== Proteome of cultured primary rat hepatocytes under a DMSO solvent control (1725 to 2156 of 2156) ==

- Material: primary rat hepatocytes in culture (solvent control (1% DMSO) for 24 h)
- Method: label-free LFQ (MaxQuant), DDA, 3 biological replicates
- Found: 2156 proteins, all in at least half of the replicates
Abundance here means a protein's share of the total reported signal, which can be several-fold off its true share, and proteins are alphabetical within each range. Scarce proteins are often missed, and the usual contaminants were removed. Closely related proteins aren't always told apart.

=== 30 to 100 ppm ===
Gene,Description
A0A0G2JWD6,
A0A0G2KA82,
Abca6,ATP binding cassette subfamily A member 6
Abcc6,ATP-binding cassette sub-family C member 6
Abcf2,ATP binding cassette subfamily F member 2
Abhd4,(Lyso)-N-acylphosphatidylethanolamine lipase
Actr1a,Alpha-centractin
Agpat2,1-acyl-sn-glycerol-3-phosphate acyltransferase
Aox2,Aldehyde oxidase 2
Ap1m1,AP-1 complex subunit mu-1
Ap1s1,
Apob,Apolipoprotein B-100
Apoc2,Apolipoprotein C-II
Armc1,Armadillo repeat-containing protein 1
Arpc5l,Actin-related protein 2/3 complex subunit 5-like protein
Aspa,Aspartoacylase
Atp13a1,Endoplasmic reticulum transmembrane helix translocase
Atp6v1h,V-type proton ATPase subunit H
Bin1,Myc box-dependent-interacting protein 1
C4,Complement C4
Cad,Multifunctional protein CAD
Capn2,Calpain-2 catalytic subunit
Celf1,CUGBP Elav-like family member 1
Chmp3,Charged multivesicular body protein 3
Clip1,CAP-Gly domain-containing linker protein 1
Clpx,"ATP-dependent clpX-like chaperone, mitochondrial"
Commd2,COMM domain containing 2
Copg2,Coatomer subunit gamma-2
Cops6,COP9 signalosome complex subunit 6
Cox15,Cytochrome c oxidase assembly homolog COX15
Cox20,
Cox7c,"Cytochrome c oxidase subunit 7C, mitochondrial"
Cp,Ceruloplasmin
Cpsf6,Cleavage and polyadenylation specificity factor subunit 6
Cyfip1,Cytoplasmic FMR1-interacting protein
Cyp1a1,Cytochrome P450 1A1
Cyp2j3,Cytochrome P450 2J3
Cyp2t1,unspecific monooxygenase
Cyp3a18,Cytochrome P450 3A18
Cyp4f6,Cytochrome P450 4F6
Cyp4v2,Cytochrome P450 4V2
Dbnl,Drebrin-like protein
Dcakd,Dephospho-CoA kinase domain-containing protein
Dcps,m7GpppX diphosphatase
Dctn3,Dynactin 3-like 1
Ddx17,
Dnajc19,
Dph5,diphthine methyl ester synthase
Dpm3,Dolichol-phosphate mannosyltransferase subunit 3
Dpp9,dipeptidyl-peptidase IV
Dync1li1,Cytoplasmic dynein 1 light intermediate chain 1
Dynlrb1,Dynein light chain roadblock-type 1
Eef1e1,
Egfr,Receptor protein-tyrosine kinase
Eif2b2,Translation initiation factor eIF2B subunit beta
Eif2b4,Translation initiation factor eIF2B subunit delta
Emc10,ER membrane protein complex subunit 10
Eml2,Echinoderm microtubule-associated protein-like 2
Eml4,Echinoderm microtubule-associated protein-like 4
Enoph1,Enolase-phosphatase E1
Epb41l5,Band 4.1-like protein 5
Esyt1,Extended synaptotagmin-1
Exoc1,Exocyst complex component 1
Fads2,Acyl-CoA 6-desaturase
Faf2,FAS-associated factor 2
Fam136a,Protein FAM136A
Fam210b,
Fam98a,Protein FAM98A
Flad1,
Flii,Protein flightless-1 homolog
Fubp1,Far upstream element-binding protein 1
Galt,Galactose-1-phosphate uridylyltransferase
Gfm1,"Elongation factor G, mitochondrial"
Ggact,Gamma-glutamylaminecyclotransferase
Glb1,Beta-galactosidase
Gmppa,Mannose-1-phosphate guanylyltransferase regulatory subunit alpha
Gosr2,Golgi SNAP receptor complex member 2
Gpam,"Glycerol-3-phosphate acyltransferase 1, mitochondrial"
Grb14,Growth factor receptor-bound protein 14
Grb2,Growth factor receptor-bound protein 2
Hdac1,Histone deacetylase 1
Herc4,Probable E3 ubiquitin-protein ligase HERC4
Higd2al1,"HIG1 hypoxia inducible domain family, member 2A-like 1"
Hmox2,Heme oxygenase 2
Hnrnpa0,Heterogeneous nuclear ribonucleoprotein A0
Hnrnpc,Heterogeneous nuclear ribonucleoprotein C
Hrg,Histidine-rich glycoprotein
Hsd17b7,3-keto-steroid reductase/17-beta-hydroxysteroid dehydrogenase 7
Ifih1,Interferon-induced helicase C domain-containing protein 1
Irf3,Interferon regulatory factor 3
Isca2,Iron-sulfur cluster assembly 2
Itga1,Integrin alpha-1
Itga5,Integrin subunit alpha 5
Kpna1,Importin subunit alpha-5
Kpna6,
Kras/Hras/Nras,GTPase KRas
Lamp1,Lysosome-associated membrane glycoprotein 1
Letmd1,LETM1 domain containing 1
Llgl2,LLGL scribble cell polarity complex component 2
LOC100360095,Urinary protein 4
Lss,Lanosterol synthase
Luc7l2,RNA-binding protein Luc7-like
Maip1,"m-AAA protease-interacting protein 1, mitochondrial"
Mapk14,Mitogen-activated protein kinase 14
Mapk9,Mitogen-activated protein kinase 9
Mcat,Malonyl-CoA-acyl carrier protein transacylase
Mdn1,Midasin
Mdp1,Magnesium-dependent phosphatase 1
Metap2,Methionine aminopeptidase 2
Mia3,MIA SH3 domain ER export factor 3
Mospd2,Motile sperm domain-containing protein 2
Mrps6,Small ribosomal subunit protein bS6m
Mt-atp6,ATP synthase F(0) complex subunit a
Mvk,Mevalonate kinase
Mx2/Mx3,Interferon-induced GTP-binding protein Mx2
Mybbp1a,Myb-binding protein 1A
Myh15,"Myosin, heavy chain 15"
Myl12b,Myosin regulatory light chain 12B
Nae1,NEDD8-activating enzyme E1 regulatory subunit
Ndufaf4,NADH dehydrogenase [ubiquinone] 1 alpha subcomplex assembly factor 4
Nlrx1,NLR family member X1
Nmral1,NmrA-like family domain-containing protein 1
Nono,Non-POU domain-containing octamer-binding protein
Nsun2,tRNA (cytosine(34)-C(5))-methyltransferase
Nubp2,Cytosolic Fe-S cluster assembly factor NUBP2
Nxpe4,NXPE family member 4
Osbp,Oxysterol-binding protein
Oxsm,"3-oxoacyl-[acyl-carrier-protein] synthase, mitochondrial"
Pabpn1,Polyadenylate-binding protein 2
Pam16,Presequence translocase associated motor 16
Parp12,Protein mono-ADP-ribosyltransferase PARP12
Pck2,"Phosphoenolpyruvate carboxykinase [GTP], mitochondrial"
Pctp,Phosphatidylcholine transfer protein
Pdcd6,Programmed cell death protein 6
Pdk1,"[Pyruvate dehydrogenase (acetyl-transferring)] kinase isozyme 1, mitochondrial"
Pfdn1,Prefoldin subunit 1
Pgm3,
Pgp,Glycerol-3-phosphate phosphatase
Phykpl,Agxt2l2 protein
Pnpt1,"Polyribonucleotide nucleotidyltransferase 1, mitochondrial"
Prkab1,5'-AMP-activated protein kinase subunit beta-1
Psmb10,Proteasome subunit beta type-10
Ptma,Prothymosin alpha
Ptpn11,Tyrosine-protein phosphatase non-receptor type 11
Ptrh2,
Puf60,Poly(U)-binding-splicing factor PUF60
Qng1,Queuosine 5'-phosphate N-glycosylase/hydrolase
Rabggta,Geranylgeranyl transferase type-2 subunit alpha
Rabggtb,Geranylgeranyl transferase type-2 subunit beta
Rbbp4,"RB binding protein 4, chromatin remodeling factor like 1"
Rbbp9,Serine hydrolase RBBP9
Rcn2,Reticulocalbin-2
Rfk,
Riok3,Serine/threonine-protein kinase RIO3
Rtn4ip1,
Ruvbl2,RuvB-like helicase
Scfd1,Sec1 family domain-containing protein 1
Scrn3,Secernin 3
Sec23b,Protein transport protein SEC23
Sec23ip,SEC23-interacting protein
Septin9,Septin-9
Serpinf1,"Serine (Or cysteine) peptidase inhibitor, clade F, member 1"
Sf3b1,Splicing factor 3B subunit 1
Sf3b3,Splicing factor 3B subunit 3
Sfxn2,Sideroflexin 2
Shc1,SHC-transforming protein 1
Slc25a42,Mitochondrial coenzyme A transporter SLC25A42
Slc3a2,Amino acid transporter heavy chain SLC3A2
Snap23,Synaptosomal-associated protein 23
Snrnp70,
Snrpa1,Small nuclear ribonucleoprotein polypeptide A'
Snx27,Sorting nexin-27
Snx5,Sorting nexin-5
Sptbn2,"Spectrin beta chain, non-erythrocytic 2"
Srr,Serine racemase
Ssrp1,FACT complex subunit SSRP1
Stam,Signal transducing adaptor molecule
Sugt1,Protein SGT1 homolog
Taco1,Translational activator of cytochrome c oxidase 1
Tex264,
Tfrc,Transferrin receptor protein 1
Thop1,Thimet oligopeptidase
Tmem135,Transmembrane protein 135
Tmem147,BOS complex subunit TMEM147
Tmem214,Transmembrane protein 214
Tmem62,Transmembrane protein 62
Tmem82,Transmembrane protein 82
Tmlhe,"Trimethyllysine dioxygenase, mitochondrial"
Tmx2,Thioredoxin-related transmembrane protein 2
Tor1a,Torsin-1A
Tor1aip2,Torsin-1A-interacting protein 2
Tra2b,Transformer-2 protein homolog beta
Trabd,TraB domain containing
Trim47,E3 ubiquitin-protein ligase TRIM47
Tsg101,Tumor susceptibility gene 101 protein
Uba3,NEDD8-activating enzyme E1 catalytic subunit
Ubap2l,
Ube2b,Ubiquitin-conjugating enzyme E2 B
Ube2m,
Ube4a,Ubiquitin conjugation factor E4 A
Ufd1,Ubiquitin recognition factor in ER-associated degradation protein 1
Ufsp2,Ufm1-specific protease 2
Usp15,Ubiquitin carboxyl-terminal hydrolase 15
Usp9x,ubiquitinyl hydrolase 1
Vps25,Vacuolar protein-sorting-associated protein 25
Vwa8,von Willebrand factor A domain-containing protein 8
Wasl,Actin nucleation-promoting factor WASL
Zc3h15,Zinc finger CCCH domain-containing protein 15
Zwint,Outer kinetochore KNL1 complex subunit ZWINT

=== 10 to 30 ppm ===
Gene,Protein
A0A0G2JZQ1,
A0A0G2K6E7,
A2m,Alpha-2-macroglobulin
Aarsd1,Alanyl-tRNA editing protein Aarsd1
Abcb1,ATP-dependent translocase ABCB1
Abhd6,Monoacylglycerol lipase ABHD6
Acaa1b,"3-ketoacyl-CoA thiolase B, peroxisomal"
Acbd3,Golgi resident protein GCP60
Acbd5,Acyl-CoA-binding domain-containing protein 5
Acot4,Acyl-CoA thioesterase 4
Acot7,Cytosolic acyl coenzyme A thioester hydrolase
Acot8,Acyl-coenzyme A thioesterase 8
Acsl3,Fatty acid CoA ligase Acsl3
Adprs,ADP-ribosylhydrolase ARH3
Adssl1,Adenylosuccinate synthetase isozyme 1
Adtrp,Androgen-dependent TFPI-regulating protein
Agk,"Acylglycerol kinase, mitochondrial"
Aifm2,Ferroptosis suppressor protein 1
Alg11,"GDP-Man:Man(3)GlcNAc(2)-PP-Dol alpha-1,2-mannosyltransferase"
Alg5,
Araf/Raf1,Serine/threonine-protein kinase A-Raf
Arfgef2,Brefeldin A-inhibited guanine nucleotide-exchange protein 2
Arhgap1,Rho GTPase activating protein 1
Asns,Asparagine synthetase [glutamine-hydrolyzing]
Atp6v1f,V-type proton ATPase subunit F
Atpaf2,ATP synthase mitochondrial F1 complex assembly factor 2
Atxn10,Ataxin-10
Bag6,Large proline-rich protein BAG6
Bco2,"Carotenoid-cleaving dioxygenase, mitochondrial"
Bid,BH3-interacting domain death agonist
C1h19orf12,Similar to human chromosome 19 open reading frame 12
Cars2,"Probable cysteine--tRNA ligase, mitochondrial"
Casp3,Caspase-3
Ccar1,Cell division cycle and apoptosis regulator protein 1
Cd36,Platelet glycoprotein 4
Cd99,Cd99 protein
Cdc42bpb,Serine/threonine-protein kinase MRCK beta
Cgn,Cingulin
Chchd10,Coiled-coil-helix-coiled-coil-helix domain containing 10
Chkb,Choline/ethanolamine kinase
Chmp4bl1,Chromatin modifying protein 4B-like 1
Ciapin1,Anamorsin
Clic1,Chloride intracellular channel protein 1
Clpb,Mitochondrial disaggregase
Cnn2,Calponin
Coro1c,Coronin
Crat,Carnitine O-acetyltransferase
Crk,Adapter molecule crk
Crot,Peroxisomal carnitine O-octanoyltransferase
Cryl1,Lambda-crystallin homolog
Csk/Matk,Tyrosine-protein kinase CSK
Csnk1a1,Casein kinase I isoform alpha
Ctps1,CTP synthase
Ctps2,CTP synthase 2
Cttn,Src substrate cortactin
Cul2,Cullin 2
Cul4a,Cullin-4A
Cyp17a1,"Steroid 17-alpha-hydroxylase/17,20 lyase"
Cyp3a1,Cytochrome P450 3A1
Cyp8b1,Cytochrome P450 family 8 subfamily B member 1
Dcaf8,DDB1- and CUL4-associated factor 8
Dctn1,Dynactin subunit 1
Ddx46,Probable ATP-dependent RNA helicase DDX46
Dhodh,"Dihydroorotate dehydrogenase (quinone), mitochondrial"
Dhrs7,Dehydrogenase/reductase 7
Dhrs7b,Dehydrogenase/reductase SDR family member 7B
Dnajb12,"DnaJ (Hsp40) homolog, subfamily B, member 12"
Dnajb2,LOC689593 protein
Dohh,Deoxyhypusine hydroxylase
Dpm1,Dolichol-phosphate mannosyltransferase subunit 1
Drg1,Developmentally-regulated GTP-binding protein 1
Drg2,Developmentally regulated GTP binding protein 2
Dtd2,
Ecsit,"Evolutionarily conserved signaling intermediate in Toll pathway, mitochondrial"
Eif2b5,Translation initiation factor eIF2B subunit epsilon
Elavl1,ELAV-like protein 1
Endog,
Erh,Enhancer of rudimentary homolog
Esrp2,Epithelial splicing regulatory protein 2
Fads1,Acyl-CoA (8-3)-desaturase
Fcgrt,IgG receptor FcRn large subunit p51
Fhit,Bis(5'-adenosyl)-triphosphatase
Flna,
Fxr1,RNA-binding protein FXR1
Gabarapl2,Gamma-aminobutyric acid receptor-associated protein-like 2
Gale,UDP-glucose 4-epimerase
Galk2,N-acetylgalactosamine kinase
Gba,Glucosylceramidase
Ggcx,Vitamin K-dependent gamma-carboxylase
Gimd1,GTPase IMAP family member GIMD1
Gla,Alpha-galactosidase
Gmpr2,GMP reductase
Gsdmd,Gasdermin D
Hdhd2,Haloacid dehalogenase-like hydrolase domain-containing protein 2
Hdhd5,Haloacid dehalogenase like hydrolase domain containing 5
Helz2,3'-5' exoribonuclease HELZ2
Hexb,Beta-hexosaminidase subunit beta
Hgs,Hepatocyte growth factor-regulated tyrosine kinase substrate
Hint3,Adenosine 5'-monophosphoramidase HINT3
Hmbs,Porphobilinogen deaminase
Hykk,Hydroxylysine kinase
Inmt,Indolethylamine N-methyltransferase
Inpp1,
Itih4,Inter-alpha-trypsin inhibitor heavy chain 4
Kdelr1,ER lumen protein-retaining receptor 1
Kif13a,Kinesin-like protein
Klc4,Kinesin light chain 4
Lamtor1,Ragulator complex protein LAMTOR1
Lamtor2,
Larp4,La ribonucleoprotein 4
Lin7c/Lin7b/Lin7a,Protein lin-7 homolog C
Lmna,Prelamin-A/C
Lonp2,"Lon protease homolog 2, peroxisomal"
Lsm8,
Lsr,Lipolysis-stimulated lipoprotein receptor
Ltn1,E3 ubiquitin-protein ligase listerin
Lyrm4,LYR motif containing 4
Man2b1,Alpha-mannosidase
Manba,Beta-mannosidase
Map2k3,mitogen-activated protein kinase kinase
Map2k4,Dual specificity mitogen-activated protein kinase kinase 4
Mapre1,Microtubule-associated protein RP/EB family member 1
Marchf5,E3 ubiquitin-protein ligase MARCHF5
Mboat7,Leukocyte receptor cluster member 4
Metap1,Methionine aminopeptidase 1
Mgat2,"Alpha-1,6-mannosyl-glycoprotein 2-beta-N-acetylglucosaminyltransferase"
Mgll,Monoglyceride lipase
Mipep,Mitochondrial intermediate peptidase
Mmab,Metabolism of cobalamin associated B
Mrpl15,Mitochondrial ribosomal protein L15
Mrpl46,Large ribosomal subunit protein mL46
Mrpl53,Large ribosomal subunit protein mL53
Mrps16,Small ribosomal subunit protein bS16m
Mrps27,Small ribosomal subunit protein mS27
Mrps5,Small ribosomal subunit protein uS5m
Mrps9,
Myg1,MYG1 exonuclease
Naa50,N-alpha-acetyltransferase 50
Nagk,N-acetyl-D-glucosamine kinase
Nasp,Nuclear autoantigenic sperm protein
Ncbp1,Nuclear cap-binding protein subunit 1
Nckap1,Nck-associated protein 1
Nfia,Nuclear factor 1 A-type
Nmnat3,Nicotinamide-nucleotide adenylyltransferase
Nt5c3a,5-nucleotidase
Nudcd2,NudC domain-containing protein 2
Ociad2,OCIA domain containing 2
Odr4,Protein odr-4 homolog
Osgep,tRNA N6-adenosine threonylcarbamoyltransferase
Otulin,ubiquitinyl hydrolase 1
Oxnad1,Oxidoreductase NAD-binding domain-containing protein 1
Paip1,Polyadenylate-binding protein-interacting protein 1
Pdxk,Pyridoxal kinase
Pex11a,Peroxisomal membrane protein 11A
Pex19,Peroxisomal biogenesis factor 19
Pex3,Peroxisomal biogenesis factor 3
Pfdn5,Prefoldin subunit 5
Phf11,PHD finger protein 11
Pign,GPI ethanolamine phosphate transferase 1
Pnkd,PNKD metallo-beta-lactamase domain containing
Ppat,Amidophosphoribosyltransferase
Ppp2r5d,Serine/threonine-protein phosphatase 2A 56 kDa regulatory subunit
Ppp6r3,"Protein phosphatase 6, regulatory subunit 3"
Preb,Guanine nucleotide-exchange factor SEC12
Prmt5,Protein arginine N-methyltransferase 5
Psmg1,Proteasome assembly chaperone 1
Psph,Phosphoserine phosphatase
Ptcd3,Small ribosomal subunit protein mS39
Purb,Transcriptional regulator protein Pur-beta
Rab11fip5,Rab11 family-interacting protein 5
Rab21,Ras-related protein Rab-21
Rab35,Ras-related protein Rab-35
Rab8a,Ras-related protein Rab-8A
Rab9a,Ras-related protein Rab-9A
Rala/Ralb,Ras-related protein Ral-A
Rbks,Ribokinase
Rbx1,E3 ubiquitin-protein ligase RBX1
Rheb,GTP-binding protein Rheb
Rhob,Rho-related GTP-binding protein RhoB
Rhot1,Ras homolog gene family member T1
Rps6ka1,Ribosomal protein S6 kinase alpha-1
Rraga/RragB,Ras-related GTP-binding protein A
Rwdd1,RWD domain-containing protein 1
Scarb1,Scavenger receptor class B member 1
Sec16b,Protein transport protein Sec16B
Serpina10,Protein Z-dependent protease inhibitor
Sf3a3,"Splicing factor 3a, subunit 3"
Sf3b2,"Splicing factor 3b, subunit 2"
Slc25a21,Mitochondrial 2-oxodicarboxylate carrier
Slc25a32,Solute carrier family 25 member 32
Slc35a3,UDP-N-acetylglucosamine transporter
Slc4a4,Electrogenic sodium bicarbonate cotransporter 1
Smdt1,
Snx1,Sorting nexin-1
Sphk2,
Srrm2,Serine/arginine repetitive matrix 2
Ssna1,SS nuclear autoantigen 1
Stxbp2,Syntaxin-binding protein 2
Sumf2,
Tbrg4,FAST kinase domain-containing protein 4
Tcf25,Transcription factor 25
Thtpa,Thiamine-triphosphatase
Tial1,Nucleolysin TIAR
Timm17b,Translocase of inner mitochondrial membrane 17b
Tmem70,Transmembrane protein 70
Tomm7,Mitochondrial import receptor subunit TOM7 homolog
Ubr4,E3 ubiquitin-protein ligase UBR4
Usp24,Ubiquitin carboxyl-terminal hydrolase
Usp47,Ubiquitin carboxyl-terminal hydrolase 47
Usp7,Ubiquitin carboxyl-terminal hydrolase 7
Vac14,Protein VAC14 homolog
Vamp7,Vesicle-associated membrane protein 7
Vps13a,Vacuolar protein sorting 13 homolog A
Vps26b,VPS26 retromer complex component B
Washc1,WASH complex subunit 1
Washc5,WASH complex subunit 5
Wdr77,Methylosome protein WDR77
Xpnpep3,Xaa-Pro aminopeptidase 3
Xpo7,Exportin 7
Yars2,"Tyrosine--tRNA ligase, mitochondrial"
Zbtb8os,Protein archease
Zc3hav1,Zinc finger CCCH-type antiviral protein 1
Zpr1,Zinc finger protein ZPR1